**Cdk4 (Cyclin-dependent kinase 4) in Rattus norvegicus [P35426]**

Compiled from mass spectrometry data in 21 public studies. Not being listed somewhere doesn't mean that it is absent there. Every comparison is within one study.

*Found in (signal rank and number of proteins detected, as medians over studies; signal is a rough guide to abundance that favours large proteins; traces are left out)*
  heart primordium: #720 of 7200 (1 study)
  primitive heart tube: #930 of 7100 (1 study)
  INS-1E cells: #1900 of 10000 (1 study)
  PC12 cells: #1100 of 2900 (2 studies, 870 to 1400)
  INS-1 cells: #1900 of 5000 (1 study)
  RCS cells: #1800 of 3400 (1 study)
  cardiac fibroblasts: #1600 of 2800 (1 study)
  ovary: #1500 of 2400 (1 study)
  INS-1 832/13 cells: #1800 of 3200 (1 study)
  bone marrow mesenchymal stromal cells: #2800 of 7300 (1 study)
  thymus: #2100 of 3800 (1 study)
  cultured neuronal cells: #2700 of 6300 (1 study)
  astrocytes: #2100 of 3700 (1 study)
  cardiomyocytes: #2000 of 3000 (1 study)
  right atrium: #3300 of 5700 (1 study)
  left atrium: #3400 of 5600 (1 study)
  NR8383 cells: #3600 of 6000 (1 study)
  left ventricle: #3500 of 5400 (1 study)
  spinal cord: #4100 of 7100 (1 study)
  neurointermediate lobe of pituitary: #4400 of 7000 (1 study)

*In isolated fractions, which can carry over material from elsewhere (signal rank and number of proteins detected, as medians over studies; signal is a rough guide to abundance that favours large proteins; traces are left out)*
  INS-1E cells, cytoplasm: #870 of 6800 (1 study)
  L6 myoblasts, membranes: #1800 of 6200 (1 study)

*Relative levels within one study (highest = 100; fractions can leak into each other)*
  tumor cell spheroids 100, microvascular fragment spheroids 43, angiotumoroids 40
  fractions of INS-1E cells: cytoplasm 100, whole 34, nucleus 4, membranes 3

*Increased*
  3 days of differentiation vs undifferentiated myoblasts — membrane-enriched fraction of rat L6 myoblast cell line differentiated into myotubes — 1.3× (n=3)
  7-day myotubes vs undifferentiated myoblasts — membrane-enriched fraction of rat L6 myoblast cell line differentiated into myotubes — 1.4× (n=3)

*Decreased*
  angiotumoroid (tumor cells plus microvascular fragments) vs tumor cell spheroid — angiotumoroids of primary rat breast tumor cells co-cultured with adipose-derived microvascular fragments in low-attachment culture vs spheroids of primary rat breast tumor cells grown in low-attachment culture — 2.4× (n=4)
  iE-DAP (24 h) vs untreated — rat alveolar macrophage NR8383 cells — 1.6× (n=4)
  Torin1 vs untreated, wild type — rat RCS chondrosarcoma cells — 1.6× (n=4)
  Torin1 vs untreated, Fam134a knockout — rat RCS chondrosarcoma cells — 1.6× (n=4)
  Torin1 vs untreated, Fam134a/b/c triple knockout — rat RCS chondrosarcoma cells — 1.7× (n=4)
  Torin1 vs untreated, Tex264 knockout — rat RCS chondrosarcoma cells — 1.6× (n=4)

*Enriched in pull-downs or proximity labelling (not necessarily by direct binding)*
  AKAP2 immunoprecipitation vs control IgG — anti-AKAP2 immunoprecipitations from primary rat cardiac fibroblasts — quantified only in AKAP2 IP (n=3)

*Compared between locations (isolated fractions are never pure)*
  cytoplasm vs total lysate — Rattus norvegicus INS-1E cells — 2.3× higher (n=3)
  membrane fraction vs total lysate — Rattus norvegicus INS-1E cells — 14× lower (n=3)
  nucleus vs total lysate — Rattus norvegicus INS-1E cells — 8.6× lower (n=3)

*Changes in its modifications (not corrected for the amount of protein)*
  S300 phosphorylation (P35426): myocardial hypertrophy and fibrosis model vs control — rat cardiac cells in an in vitro model of myocardial hypertrophy and fibrosis — 1.6× higher (n=3)